Proteome of human subcutaneous adipose stromal vascular fraction cells after 12 days in adipogenic medium with solvent only (1 to 337 of 5400)

Stromal vascular fraction cells were isolated by collagenase digestion of subcutaneous fat removed during aesthetic or post-bariatric surgery from the abdomen, thigh or back. The cells were grown to confluence and then differentiated for 12 days in adipogenic medium containing only the solvent (methanol/DMSO). No PPARγ agonist or test chemical was added, so these cultures are the baseline for a study of the plasticizer DINCH and its metabolite MINCH.

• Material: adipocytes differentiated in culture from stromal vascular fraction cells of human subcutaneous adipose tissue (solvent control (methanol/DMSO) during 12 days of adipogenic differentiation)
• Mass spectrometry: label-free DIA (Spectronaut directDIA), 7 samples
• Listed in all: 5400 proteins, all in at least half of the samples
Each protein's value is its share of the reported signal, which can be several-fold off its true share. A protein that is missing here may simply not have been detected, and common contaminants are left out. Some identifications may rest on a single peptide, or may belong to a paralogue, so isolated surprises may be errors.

{"gene": "ACTB", "description": "Actin, cytoplasmic 1", "share (%)": 12}
{"gene": "VIM", "description": "Vimentin", "share (%)": 2.4}
{"gene": "EEF1A1", "description": "Elongation factor 1-alpha 1", "share (%)": 2}
{"gene": "GAPDH", "description": "Glyceraldehyde-3-phosphate dehydrogenase", "share (%)": 1.2}
{"gene": "TAGLN", "description": "Transgelin", "share (%)": 1.2}
{"gene": "TPM4", "description": "Tropomyosin alpha-4 chain", "share (%)": 1.1}
{"gene": "ANXA2", "description": "Annexin A2", "share (%)": 0.99}
{"gene": "TUBA1B", "description": "Tubulin alpha-1B chain", "share (%)": 0.97}
{"gene": "ACTA2", "description": "Actin, aortic smooth muscle", "share (%)": 0.84}
{"gene": "TUBB4B", "description": "Tubulin beta-4B chain", "share (%)": 0.8}
{"gene": "LDHA", "description": "L-lactate dehydrogenase A chain", "share (%)": 0.8}
{"gene": "ENO1", "description": "Alpha-enolase", "share (%)": 0.8}
{"gene": "ANXA5", "description": "Annexin A5", "share (%)": 0.73}
{"gene": "PKM", "description": "Pyruvate kinase PKM", "share (%)": 0.67}
{"gene": "AHNAK", "description": "Neuroblast differentiation-associated protein AHNAK", "share (%)": 0.6}
{"gene": "CALD1", "description": "Caldesmon", "share (%)": 0.58}
{"gene": "HSPB1", "description": "Heat shock protein beta-1", "share (%)": 0.56}
{"gene": "FLNA", "description": "Filamin-A", "share (%)": 0.49}
{"gene": "YWHAB", "description": "14-3-3 protein beta/alpha", "share (%)": 0.46}
{"gene": "PPIA", "description": "Peptidyl-prolyl cis-trans isomerase A", "share (%)": 0.42}
{"gene": "S100A6", "description": "Protein S100-A6", "share (%)": 0.38}
{"gene": "FLNB", "description": "Filamin-B", "share (%)": 0.36}
{"gene": "LGALS1", "description": "Galectin-1", "share (%)": 0.35}
{"gene": "ACTN1", "description": "Alpha-actinin-1", "share (%)": 0.34}
{"gene": "TUBB", "description": "Tubulin beta chain", "share (%)": 0.34}
{"gene": "MYH10", "description": "Myosin-10", "share (%)": 0.32}
{"gene": "ALDOA", "description": "Fructose-bisphosphate aldolase A", "share (%)": 0.3}
{"gene": "PRDX6", "description": "Peroxiredoxin-6", "share (%)": 0.3}
{"gene": "LMNA", "description": "Prelamin-A/C", "share (%)": 0.3}
{"gene": "PPIB", "description": "Peptidyl-prolyl cis-trans isomerase B", "share (%)": 0.3}
{"gene": "HSPA5", "description": "Endoplasmic reticulum chaperone BiP", "share (%)": 0.29}
{"gene": "MYH9", "description": "Myosin-9", "share (%)": 0.29}
{"gene": "H1-4", "description": "Histone H1.4", "share (%)": 0.29}
{"gene": "CTSD", "description": "Cathepsin D", "share (%)": 0.29}
{"gene": "ANXA1", "description": "Annexin A1", "share (%)": 0.29}
{"gene": "PDIA3", "description": "Protein disulfide-isomerase A3", "share (%)": 0.28}
{"gene": "TUBB2A", "description": "Tubulin beta-2A chain", "share (%)": 0.28}
{"gene": "HSP90AB1", "description": "Heat shock protein HSP 90-beta", "share (%)": 0.28}
{"gene": "SERPINH1", "description": "Serpin H1", "share (%)": 0.27}
{"gene": "TPI1", "description": "Triosephosphate isomerase", "share (%)": 0.27}
{"gene": "PRDX1", "description": "Peroxiredoxin-1", "share (%)": 0.27}
{"gene": "EEF2", "description": "Elongation factor 2", "share (%)": 0.26}
{"gene": "P4HB", "description": "Protein disulfide-isomerase", "share (%)": 0.26}
{"gene": "FBLN1", "description": "Fibulin-1", "share (%)": 0.25}
{"gene": "CFL1", "description": "Cofilin-1", "share (%)": 0.25}
{"gene": "S100A11", "description": "Protein S100-A11", "share (%)": 0.25}
{"gene": "HSP90B1", "description": "Endoplasmin", "share (%)": 0.25}
{"gene": "RDX", "description": "Radixin", "share (%)": 0.24}
{"gene": "NME2", "description": "Nucleoside diphosphate kinase B", "share (%)": 0.24}
{"gene": "HSPA8", "description": "Heat shock cognate 71 kDa protein", "share (%)": 0.24}
{"gene": "CALR", "description": "Calreticulin", "share (%)": 0.24}
{"gene": "MSN", "description": "Moesin", "share (%)": 0.23}
{"gene": "TAGLN2", "description": "Transgelin-2", "share (%)": 0.23}
{"gene": "NNMT", "description": "Nicotinamide N-methyltransferase", "share (%)": 0.23}
{"gene": "NIN", "description": "Ninein", "share (%)": 0.23}
{"gene": "ANXA6", "description": "Annexin A6", "share (%)": 0.22}
{"gene": "HSPA1A", "description": "Heat shock 70 kDa protein 1A", "share (%)": 0.22}
{"gene": "SNAP91", "description": "Clathrin coat assembly protein AP180", "share (%)": 0.22}
{"gene": "PFN1", "description": "Profilin-1", "share (%)": 0.22}
{"gene": "DPYSL3", "description": "Dihydropyrimidinase-related protein 3", "share (%)": 0.22}
{"gene": "COL1A1", "description": "Collagen alpha-1(I) chain", "share (%)": 0.21}
{"gene": "RPS18", "description": "Small ribosomal subunit protein uS13", "share (%)": 0.21}
{"gene": "COL1A2", "description": "Collagen alpha-2(I) chain", "share (%)": 0.21}
{"gene": "PGK1", "description": "Phosphoglycerate kinase 1", "share (%)": 0.21}
{"gene": "ATP5F1B", "description": "ATP synthase F(1) complex subunit beta, mitochondrial", "share (%)": 0.19}
{"gene": "RPS3", "description": "Small ribosomal subunit protein uS3", "share (%)": 0.19}
{"gene": "FLNC", "description": "Filamin-C", "share (%)": 0.19}
{"gene": "RPS4X", "description": "Small ribosomal subunit protein eS4, X isoform", "share (%)": 0.19}
{"gene": "CTSB", "description": "Cathepsin B", "share (%)": 0.19}
{"gene": "FN1", "description": "Fibronectin", "share (%)": 0.18}
{"gene": "ATP5F1A", "description": "ATP synthase F(1) complex subunit alpha, mitochondrial", "share (%)": 0.18}
{"gene": "CAP1", "description": "Adenylyl cyclase-associated protein 1", "share (%)": 0.17}
{"gene": "PGM2", "description": "Phosphopentomutase", "share (%)": 0.17}
{"gene": "ARF4", "description": "ADP-ribosylation factor 4", "share (%)": 0.17}
{"gene": "ACTBL2", "description": "Beta-actin-like protein 2", "share (%)": 0.17}
{"gene": "EEF1G", "description": "Elongation factor 1-gamma", "share (%)": 0.16}
{"gene": "RPS27A", "description": "Ubiquitin-ribosomal protein eS31 fusion protein", "share (%)": 0.16}
{"gene": "COL12A1", "description": "Collagen alpha-1(XII) chain", "share (%)": 0.16}
{"gene": "H1-2", "description": "Histone H1.2", "share (%)": 0.16}
{"gene": "DPYSL2", "description": "Dihydropyrimidinase-related protein 2", "share (%)": 0.16}
{"gene": "VAT1", "description": "Synaptic vesicle membrane protein VAT-1 homolog", "share (%)": 0.15}
{"gene": "RPN1", "description": "Dolichyl-diphosphooligosaccharide--protein glycosyltransferase subunit 1", "share (%)": 0.15}
{"gene": "MYO18A", "description": "Unconventional myosin-XVIIIa", "share (%)": 0.15}
{"gene": "SLC25A6", "description": "ADP/ATP translocase 3", "share (%)": 0.15}
{"gene": "RPS9", "description": "Small ribosomal subunit protein uS4", "share (%)": 0.15}
{"gene": "RPS25", "description": "Small ribosomal subunit protein eS25", "share (%)": 0.15}
{"gene": "GSTP1", "description": "Glutathione S-transferase P", "share (%)": 0.15}
{"gene": "TKT", "description": "Transketolase", "share (%)": 0.14}
{"gene": "MYL6", "description": "Myosin light polypeptide 6", "share (%)": 0.14}
{"gene": "CALU", "description": "Calumenin", "share (%)": 0.14}
{"gene": "TPM1", "description": "Tropomyosin alpha-1 chain", "share (%)": 0.14}
{"gene": "LDHB", "description": "L-lactate dehydrogenase B chain", "share (%)": 0.14}
{"gene": "EEF1D", "description": "Elongation factor 1-delta", "share (%)": 0.14}
{"gene": "HSPA2", "description": "Heat shock-related 70 kDa protein 2", "share (%)": 0.14}
{"gene": "CYB5R3", "description": "NADH-cytochrome b5 reductase 3", "share (%)": 0.14}
{"gene": "RPS2", "description": "Small ribosomal subunit protein uS5", "share (%)": 0.14}
{"gene": "RPL3", "description": "Large ribosomal subunit protein uL3", "share (%)": 0.13}
{"gene": "YWHAZ", "description": "14-3-3 protein zeta/delta", "share (%)": 0.13}
{"gene": "MYL6B", "description": "Myosin light chain 6B", "share (%)": 0.13}
{"gene": "TXN", "description": "Thioredoxin", "share (%)": 0.13}
{"gene": "MYL12B", "description": "Myosin regulatory light chain 12B", "share (%)": 0.13}
{"gene": "CLIC1", "description": "Chloride intracellular channel protein 1", "share (%)": 0.13}
{"gene": "RNH1", "description": "Ribonuclease inhibitor", "share (%)": 0.13}
{"gene": "VCL", "description": "Vinculin", "share (%)": 0.13}
{"gene": "RPL6", "description": "Large ribosomal subunit protein eL6", "share (%)": 0.13}
{"gene": "TLN1", "description": "Talin-1", "share (%)": 0.13}
{"gene": "CKAP4", "description": "Cytoskeleton-associated protein 4", "share (%)": 0.13}
{"gene": "EIF4A1", "description": "Eukaryotic initiation factor 4A-I", "share (%)": 0.13}
{"gene": "P4HA2", "description": "Prolyl 4-hydroxylase subunit alpha-2", "share (%)": 0.13}
{"gene": "CRYAB", "description": "Alpha-crystallin B chain", "share (%)": 0.12}
{"gene": "GSTO1", "description": "Glutathione S-transferase omega-1", "share (%)": 0.12}
{"gene": "PHGDH", "description": "D-3-phosphoglycerate dehydrogenase", "share (%)": 0.12}
{"gene": "RPSA", "description": "Small ribosomal subunit protein uS2", "share (%)": 0.12}
{"gene": "TUBA3C", "description": "Tubulin alpha-3C chain", "share (%)": 0.12}
{"gene": "ACTN4", "description": "Alpha-actinin-4", "share (%)": 0.12}
{"gene": "NPM1", "description": "Nucleophosmin", "share (%)": 0.12}
{"gene": "EFTUD2", "description": "116 kDa U5 small nuclear ribonucleoprotein component", "share (%)": 0.12}
{"gene": "MAN2C1", "description": "Alpha-mannosidase 2C1", "share (%)": 0.12}
{"gene": "PARK7", "description": "Parkinson disease protein 7", "share (%)": 0.12}
{"gene": "CNN3", "description": "Calponin-3", "share (%)": 0.12}
{"gene": "GANAB", "description": "Neutral alpha-glucosidase AB", "share (%)": 0.11}
{"gene": "RPS13", "description": "Small ribosomal subunit protein uS15", "share (%)": 0.11}
{"gene": "SOD2", "description": "Superoxide dismutase [Mn], mitochondrial", "share (%)": 0.11}
{"gene": "GNB2", "description": "Guanine nucleotide-binding protein G(I)/G(S)/G(T) subunit beta-2", "share (%)": 0.11}
{"gene": "HNRNPD", "description": "Heterogeneous nuclear ribonucleoprotein D0", "share (%)": 0.11}
{"gene": "EHD2", "description": "EH domain-containing protein 2", "share (%)": 0.11}
{"gene": "PGAM1", "description": "Phosphoglycerate mutase 1", "share (%)": 0.11}
{"gene": "TPM3", "description": "Tropomyosin alpha-3 chain", "share (%)": 0.11}
{"gene": "CAVIN1", "description": "Caveolae-associated protein 1", "share (%)": 0.11}
{"gene": "RAP1B", "description": "Ras-related protein Rap-1b", "share (%)": 0.11}
{"gene": "MYO1B", "description": "Unconventional myosin-Ib", "share (%)": 0.11}
{"gene": "PLS3", "description": "Plastin-3", "share (%)": 0.11}
{"gene": "ZYX", "description": "Zyxin", "share (%)": 0.11}
{"gene": "RACK1", "description": "Small ribosomal subunit protein RACK1", "share (%)": 0.1}
{"gene": "HNRNPA2B1", "description": "Heterogeneous nuclear ribonucleoproteins A2/B1", "share (%)": 0.1}
{"gene": "PDIA6", "description": "Protein disulfide-isomerase A6", "share (%)": 0.1}
{"gene": "TXNDC5", "description": "Thioredoxin domain-containing protein 5", "share (%)": 0.1}
{"gene": "THBS1", "description": "Thrombospondin-1", "share (%)": 0.1}
{"gene": "RPL12", "description": "Large ribosomal subunit protein uL11", "share (%)": 0.1}
{"gene": "RAN", "description": "GTP-binding nuclear protein Ran", "share (%)": 0.1}
{"gene": "YWHAG", "description": "14-3-3 protein gamma", "share (%)": 0.1}
{"gene": "IQGAP1", "description": "Ras GTPase-activating-like protein IQGAP1", "share (%)": 0.1}
{"gene": "RAC1", "description": "Ras-related C3 botulinum toxin substrate 1", "share (%)": 0.1}
{"gene": "CBLN4", "description": "Cerebellin-4", "share (%)": 0.1}
{"gene": "RPL7", "description": "Large ribosomal subunit protein uL30", "share (%)": 0.099}
{"gene": "GSN", "description": "Gelsolin", "share (%)": 0.097}
{"gene": "RPS19", "description": "Small ribosomal subunit protein eS19", "share (%)": 0.096}
{"gene": "H2AC11", "description": "Histone H2A type 1", "share (%)": 0.095}
{"gene": "LASP1", "description": "LIM and SH3 domain protein 1", "share (%)": 0.095}
{"gene": "ARF1", "description": "ADP-ribosylation factor 1", "share (%)": 0.095}
{"gene": "DNAJC8", "description": "DnaJ homolog subfamily C member 8", "share (%)": 0.094}
{"gene": "GARS1", "description": "Glycine--tRNA ligase", "share (%)": 0.094}
{"gene": "LAMP1", "description": "Lysosome-associated membrane glycoprotein 1", "share (%)": 0.094}
{"gene": "GDI2", "description": "Rab GDP dissociation inhibitor beta", "share (%)": 0.094}
{"gene": "HYOU1", "description": "Hypoxia up-regulated protein 1", "share (%)": 0.092}
{"gene": "RPS3A", "description": "Small ribosomal subunit protein eS1", "share (%)": 0.092}
{"gene": "MIPEP", "description": "Mitochondrial intermediate peptidase", "share (%)": 0.092}
{"gene": "RPL8", "description": "Large ribosomal subunit protein uL2", "share (%)": 0.092}
{"gene": "RPS8", "description": "Small ribosomal subunit protein eS8", "share (%)": 0.091}
{"gene": "EEF1B2", "description": "Elongation factor 1-beta", "share (%)": 0.089}
{"gene": "RPL27", "description": "Large ribosomal subunit protein eL27", "share (%)": 0.088}
{"gene": "VCP", "description": "Transitional endoplasmic reticulum ATPase", "share (%)": 0.088}
{"gene": "RPL4", "description": "Large ribosomal subunit protein uL4", "share (%)": 0.088}
{"gene": "RPL7A", "description": "Large ribosomal subunit protein eL8", "share (%)": 0.088}
{"gene": "RPL35A", "description": "Large ribosomal subunit protein eL33", "share (%)": 0.087}
{"gene": "FKBP10", "description": "Peptidyl-prolyl cis-trans isomerase FKBP10", "share (%)": 0.087}
{"gene": "CAPZB", "description": "F-actin-capping protein subunit beta", "share (%)": 0.086}
{"gene": "CANX", "description": "Calnexin", "share (%)": 0.085}
{"gene": "PALLD", "description": "Palladin", "share (%)": 0.084}
{"gene": "CLTC", "description": "Clathrin heavy chain 1", "share (%)": 0.084}
{"gene": "RPS11", "description": "Small ribosomal subunit protein uS17", "share (%)": 0.084}
{"gene": "SEPTIN2", "description": "Septin-2", "share (%)": 0.084}
{"gene": "HTRA1", "description": "Serine protease HTRA1", "share (%)": 0.083}
{"gene": "RPL18", "description": "Large ribosomal subunit protein eL18", "share (%)": 0.083}
{"gene": "WDR26", "description": "WD repeat-containing protein 26", "share (%)": 0.083}
{"gene": "LPP", "description": "Lipoma-preferred partner", "share (%)": 0.081}
{"gene": "PEBP1", "description": "Phosphatidylethanolamine-binding protein 1", "share (%)": 0.08}
{"gene": "CCT8", "description": "T-complex protein 1 subunit theta", "share (%)": 0.079}
{"gene": "HNRNPK", "description": "Heterogeneous nuclear ribonucleoprotein K", "share (%)": 0.079}
{"gene": "NCL", "description": "Nucleolin", "share (%)": 0.079}
{"gene": "TGFBI", "description": "Transforming growth factor-beta-induced protein ig-h3", "share (%)": 0.078}
{"gene": "UGP2", "description": "UTP--glucose-1-phosphate uridylyltransferase", "share (%)": 0.078}
{"gene": "CCDC9B", "description": "Coiled-coil domain-containing protein 9B", "share (%)": 0.078}
{"gene": "HNRNPU", "description": "Heterogeneous nuclear ribonucleoprotein U", "share (%)": 0.078}
{"gene": "RPS20", "description": "Small ribosomal subunit protein uS10", "share (%)": 0.077}
{"gene": "ADH5", "description": "Alcohol dehydrogenase class-3", "share (%)": 0.077}
{"gene": "UGDH", "description": "UDP-glucose 6-dehydrogenase", "share (%)": 0.076}
{"gene": "RPL26", "description": "Large ribosomal subunit protein uL24", "share (%)": 0.076}
{"gene": "THY1", "description": "Thy-1 membrane glycoprotein", "share (%)": 0.076}
{"gene": "TALDO1", "description": "Transaldolase", "share (%)": 0.076}
{"gene": "CAV1", "description": "Caveolin-1", "share (%)": 0.075}
{"gene": "RPS15A", "description": "Small ribosomal subunit protein uS8", "share (%)": 0.075}
{"gene": "CNN2", "description": "Calponin-2", "share (%)": 0.075}
{"gene": "H1-5", "description": "Histone H1.5", "share (%)": 0.074}
{"gene": "RCN3", "description": "Reticulocalbin-3", "share (%)": 0.074}
{"gene": "LRRC59", "description": "Leucine-rich repeat-containing protein 59", "share (%)": 0.074}
{"gene": "NDUFAF2", "description": "NADH dehydrogenase [ubiquinone] 1 alpha subcomplex assembly factor 2", "share (%)": 0.074}
{"gene": "RPL10A", "description": "Large ribosomal subunit protein uL1", "share (%)": 0.074}
{"gene": "ACTG1", "description": "Actin, cytoplasmic 2", "share (%)": 0.073}
{"gene": "P4HA1", "description": "Prolyl 4-hydroxylase subunit alpha-1", "share (%)": 0.072}
{"gene": "FKBP9", "description": "Peptidyl-prolyl cis-trans isomerase FKBP9", "share (%)": 0.071}
{"gene": "EIF5A", "description": "Eukaryotic translation initiation factor 5A-1", "share (%)": 0.071}
{"gene": "EIF3G", "description": "Eukaryotic translation initiation factor 3 subunit G", "share (%)": 0.071}
{"gene": "RPS16", "description": "Small ribosomal subunit protein uS9", "share (%)": 0.07}
{"gene": "ABCB6", "description": "ATP-binding cassette sub-family B member 6", "share (%)": 0.069}
{"gene": "UBE2V1", "description": "Ubiquitin-conjugating enzyme E2 variant 1", "share (%)": 0.069}
{"gene": "RPLP0", "description": "Large ribosomal subunit protein uL10", "share (%)": 0.068}
{"gene": "PRDX5", "description": "Peroxiredoxin-5, mitochondrial", "share (%)": 0.068}
{"gene": "YWHAE", "description": "14-3-3 protein epsilon", "share (%)": 0.068}
{"gene": "PCBP2", "description": "Poly(rC)-binding protein 2", "share (%)": 0.068}
{"gene": "SFPQ", "description": "Splicing factor, proline- and glutamine-rich", "share (%)": 0.068}
{"gene": "WDR1", "description": "WD repeat-containing protein 1", "share (%)": 0.068}
{"gene": "RPL15", "description": "Large ribosomal subunit protein eL15", "share (%)": 0.067}
{"gene": "RPS5", "description": "Small ribosomal subunit protein uS7", "share (%)": 0.067}
{"gene": "PRKCSH", "description": "Glucosidase 2 subunit beta", "share (%)": 0.066}
{"gene": "DSTN", "description": "Destrin", "share (%)": 0.066}
{"gene": "MVP", "description": "Major vault protein", "share (%)": 0.066}
{"gene": "HAS1", "description": "Hyaluronan synthase 1", "share (%)": 0.066}
{"gene": "UBA1", "description": "Ubiquitin-like modifier-activating enzyme 1", "share (%)": 0.066}
{"gene": "PGRMC2", "description": "Membrane-associated progesterone receptor component 2", "share (%)": 0.065}
{"gene": "HSPD1", "description": "60 kDa heat shock protein, mitochondrial", "share (%)": 0.065}
{"gene": "RPL35", "description": "Large ribosomal subunit protein uL29", "share (%)": 0.065}
{"gene": "ACTR3", "description": "Actin-related protein 3", "share (%)": 0.065}
{"gene": "HDLBP", "description": "Vigilin", "share (%)": 0.065}
{"gene": "MARCKS", "description": "Myristoylated alanine-rich C-kinase substrate", "share (%)": 0.065}
{"gene": "PCBP1", "description": "Poly(rC)-binding protein 1", "share (%)": 0.065}
{"gene": "RPL27A", "description": "Large ribosomal subunit protein uL15", "share (%)": 0.064}
{"gene": "HSPA9", "description": "Stress-70 protein, mitochondrial", "share (%)": 0.064}
{"gene": "HADHB", "description": "Trifunctional enzyme subunit beta, mitochondrial", "share (%)": 0.064}
{"gene": "RPL13", "description": "Large ribosomal subunit protein eL13", "share (%)": 0.064}
{"gene": "MAP4", "description": "Microtubule-associated protein 4", "share (%)": 0.064}
{"gene": "SH3BGRL3", "description": "SH3 domain-binding glutamic acid-rich-like protein 3", "share (%)": 0.063}
{"gene": "CABP7", "description": "Calcium-binding protein 7", "share (%)": 0.063}
{"gene": "RCN1", "description": "Reticulocalbin-1", "share (%)": 0.063}
{"gene": "HSP90AA1", "description": "Heat shock protein HSP 90-alpha", "share (%)": 0.062}
{"gene": "RPS12", "description": "Small ribosomal subunit protein eS12", "share (%)": 0.062}
{"gene": "PABPC1", "description": "Polyadenylate-binding protein 1", "share (%)": 0.062}
{"gene": "STIP1", "description": "Stress-induced-phosphoprotein 1", "share (%)": 0.062}
{"gene": "RPL19", "description": "Large ribosomal subunit protein eL19", "share (%)": 0.062}
{"gene": "RPL22", "description": "Large ribosomal subunit protein eL22", "share (%)": 0.062}
{"gene": "FERMT2", "description": "Fermitin family homolog 2", "share (%)": 0.062}
{"gene": "H2BC12", "description": "Histone H2B type 1-K", "share (%)": 0.062}
{"gene": "SPARC", "description": "SPARC", "share (%)": 0.062}
{"gene": "GPI", "description": "Glucose-6-phosphate isomerase", "share (%)": 0.061}
{"gene": "PSAT1", "description": "Phosphoserine aminotransferase", "share (%)": 0.061}
{"gene": "COL2A1", "description": "Collagen alpha-1(II) chain", "share (%)": 0.061}
{"gene": "RPL11", "description": "Large ribosomal subunit protein uL5", "share (%)": 0.061}
{"gene": "COL3A1", "description": "Collagen alpha-1(III) chain", "share (%)": 0.061}
{"gene": "DARS1", "description": "Aspartate--tRNA ligase, cytoplasmic", "share (%)": 0.06}
{"gene": "CTSZ", "description": "Cathepsin Z", "share (%)": 0.06}
{"gene": "PDLIM7", "description": "PDZ and LIM domain protein 7", "share (%)": 0.06}
{"gene": "KPNB1", "description": "Importin subunit beta-1", "share (%)": 0.06}
{"gene": "CLIC4", "description": "Chloride intracellular channel protein 4", "share (%)": 0.06}
{"gene": "PDIA4", "description": "Protein disulfide-isomerase A4", "share (%)": 0.06}
{"gene": "COL6A2", "description": "Collagen alpha-2(VI) chain", "share (%)": 0.06}
{"gene": "SPTBN1", "description": "Spectrin beta chain, non-erythrocytic 1", "share (%)": 0.06}
{"gene": "G6PD", "description": "Glucose-6-phosphate 1-dehydrogenase", "share (%)": 0.06}
{"gene": "PEPD", "description": "Xaa-Pro dipeptidase", "share (%)": 0.059}
{"gene": "HSPB3", "description": "Heat shock protein beta-3", "share (%)": 0.059}
{"gene": "MDH2", "description": "Malate dehydrogenase, mitochondrial", "share (%)": 0.059}
{"gene": "S100A10", "description": "Protein S100-A10", "share (%)": 0.059}
{"gene": "CNN1", "description": "Calponin-1", "share (%)": 0.059}
{"gene": "SND1", "description": "Staphylococcal nuclease domain-containing protein 1", "share (%)": 0.059}
{"gene": "UBE2N", "description": "Ubiquitin-conjugating enzyme E2 N", "share (%)": 0.058}
{"gene": "NQO1", "description": "NAD(P)H dehydrogenase [quinone] 1", "share (%)": 0.058}
{"gene": "SEC31A", "description": "Protein transport protein Sec31A", "share (%)": 0.058}
{"gene": "TPD52L2", "description": "Tumor protein D54", "share (%)": 0.058}
{"gene": "RPL5", "description": "Large ribosomal subunit protein uL18", "share (%)": 0.057}
{"gene": "AARS1", "description": "Alanine--tRNA ligase, cytoplasmic", "share (%)": 0.057}
{"gene": "RPL14", "description": "Large ribosomal subunit protein eL14", "share (%)": 0.057}
{"gene": "YWHAH", "description": "14-3-3 protein eta", "share (%)": 0.057}
{"gene": "RAB5A", "description": "Ras-related protein Rab-5A", "share (%)": 0.057}
{"gene": "YWHAQ", "description": "14-3-3 protein theta", "share (%)": 0.056}
{"gene": "BSG", "description": "Basigin", "share (%)": 0.056}
{"gene": "TMEM43", "description": "Transmembrane protein 43", "share (%)": 0.056}
{"gene": "UCHL1", "description": "Ubiquitin carboxyl-terminal hydrolase isozyme L1", "share (%)": 0.056}
{"gene": "EIF2S3", "description": "Eukaryotic translation initiation factor 2 subunit 3", "share (%)": 0.055}
{"gene": "PSMA5", "description": "Proteasome subunit alpha type-5", "share (%)": 0.055}
{"gene": "CTNNB1", "description": "Catenin beta-1", "share (%)": 0.055}
{"gene": "ENG", "description": "Endoglin", "share (%)": 0.054}
{"gene": "PPP2CB", "description": "Serine/threonine-protein phosphatase 2A catalytic subunit beta isoform", "share (%)": 0.054}
{"gene": "ARPC5", "description": "Actin-related protein 2/3 complex subunit 5", "share (%)": 0.054}
{"gene": "SNRPD3", "description": "Small nuclear ribonucleoprotein Sm D3", "share (%)": 0.054}
{"gene": "DDOST", "description": "Dolichyl-diphosphooligosaccharide--protein glycosyltransferase 48 kDa subunit", "share (%)": 0.054}
{"gene": "ATP1A1", "description": "Sodium/potassium-transporting ATPase subunit alpha-1", "share (%)": 0.054}
{"gene": "LMNB2", "description": "Lamin-B2", "share (%)": 0.054}
{"gene": "CD248", "description": "Endosialin", "share (%)": 0.054}
{"gene": "PLEC", "description": "Plectin", "share (%)": 0.054}
{"gene": "C1orf198", "description": "Uncharacterized protein C1orf198", "share (%)": 0.053}
{"gene": "ANXA11", "description": "Annexin A11", "share (%)": 0.053}
{"gene": "COL6A1", "description": "Collagen alpha-1(VI) chain", "share (%)": 0.053}
{"gene": "PRDX3", "description": "Thioredoxin-dependent peroxide reductase, mitochondrial", "share (%)": 0.053}
{"gene": "APRT", "description": "Adenine phosphoribosyltransferase", "share (%)": 0.053}
{"gene": "PRDX4", "description": "Peroxiredoxin-4", "share (%)": 0.053}
{"gene": "NARS1", "description": "Asparagine--tRNA ligase, cytoplasmic", "share (%)": 0.052}
{"gene": "TARS1", "description": "Threonine--tRNA ligase 1, cytoplasmic", "share (%)": 0.052}
{"gene": "TUBB6", "description": "Tubulin beta-6 chain", "share (%)": 0.052}
{"gene": "SEPTIN7", "description": "Septin-7", "share (%)": 0.052}
{"gene": "TUBB4A", "description": "Tubulin beta-4A chain", "share (%)": 0.052}
{"gene": "GBP1", "description": "Guanylate-binding protein 1", "share (%)": 0.052}
{"gene": "LAMP2", "description": "Lysosome-associated membrane glycoprotein 2", "share (%)": 0.051}
{"gene": "SEPTIN9", "description": "Septin-9", "share (%)": 0.051}
{"gene": "AKR1C1", "description": "Aldo-keto reductase family 1 member C1", "share (%)": 0.051}
{"gene": "HNRNPA1", "description": "Heterogeneous nuclear ribonucleoprotein A1", "share (%)": 0.051}
{"gene": "COL6A3", "description": "Collagen alpha-3(VI) chain", "share (%)": 0.051}
{"gene": "SURF4", "description": "Surfeit locus protein 4", "share (%)": 0.05}
{"gene": "RSU1", "description": "Ras suppressor protein 1", "share (%)": 0.05}
{"gene": "VDAC1", "description": "Non-selective voltage-gated ion channel VDAC1", "share (%)": 0.05}
{"gene": "PSMC3", "description": "26S proteasome regulatory subunit 6A", "share (%)": 0.05}
{"gene": "SERPINB6", "description": "Serpin B6", "share (%)": 0.05}
{"gene": "PSAP", "description": "Prosaposin", "share (%)": 0.05}
{"gene": "ARPC4", "description": "Actin-related protein 2/3 complex subunit 4", "share (%)": 0.05}
{"gene": "KIF5B", "description": "Kinesin-1 heavy chain", "share (%)": 0.049}
{"gene": "RPL30", "description": "Large ribosomal subunit protein eL30", "share (%)": 0.049}
{"gene": "PGD", "description": "6-phosphogluconate dehydrogenase, decarboxylating", "share (%)": 0.049}
{"gene": "QNG1", "description": "Queuosine 5'-phosphate N-glycosylase/hydrolase", "share (%)": 0.049}
{"gene": "MYOF", "description": "Myoferlin", "share (%)": 0.049}
{"gene": "MAP1B", "description": "Microtubule-associated protein 1B", "share (%)": 0.049}
{"gene": "CCT6A", "description": "T-complex protein 1 subunit zeta", "share (%)": 0.049}
{"gene": "RPL28", "description": "Large ribosomal subunit protein eL28", "share (%)": 0.048}
{"gene": "PGM1", "description": "Phosphoglucomutase-1", "share (%)": 0.048}
{"gene": "WARS1", "description": "Tryptophan--tRNA ligase, cytoplasmic", "share (%)": 0.048}
{"gene": "PRDX2", "description": "Peroxiredoxin-2", "share (%)": 0.048}
{"gene": "LMCD1", "description": "LIM and cysteine-rich domains protein 1", "share (%)": 0.048}
{"gene": "MICAL2", "description": "[F-actin]-monooxygenase MICAL2", "share (%)": 0.048}
{"gene": "EPHX1", "description": "Epoxide hydrolase 1", "share (%)": 0.048}
{"gene": "RPL21", "description": "Large ribosomal subunit protein eL21", "share (%)": 0.048}
{"gene": "DYNC1H1", "description": "Cytoplasmic dynein 1 heavy chain 1", "share (%)": 0.048}
{"gene": "HLA-A", "description": "HLA class I histocompatibility antigen, A alpha chain", "share (%)": 0.048}
{"gene": "ERP44", "description": "Endoplasmic reticulum resident protein 44", "share (%)": 0.047}
{"gene": "CAND1", "description": "Cullin-associated NEDD8-dissociated protein 1", "share (%)": 0.047}
{"gene": "RPS7", "description": "Small ribosomal subunit protein eS7", "share (%)": 0.047}
{"gene": "ARPC2", "description": "Actin-related protein 2/3 complex subunit 2", "share (%)": 0.047}
{"gene": "ITGB1", "description": "Integrin beta-1", "share (%)": 0.047}
{"gene": "CCT3", "description": "T-complex protein 1 subunit gamma", "share (%)": 0.047}
{"gene": "HK1", "description": "Hexokinase-1", "share (%)": 0.047}
{"gene": "NONO", "description": "Non-POU domain-containing octamer-binding protein", "share (%)": 0.047}

Cytoskeletal and contractile proteins typical of fibroblast-like and myofibroblastic stromal cells dominate the top of the list, including actin, vimentin, transgelin, tropomyosin-4, smooth-muscle actin and caldesmon. Adipocyte markers such as FABP4 are not among the most abundant proteins, which fits cultures that differentiated only partly without a PPARγ agonist. These are mixed primary cultures, so the list reflects several stromal cell types as well as any adipocytes.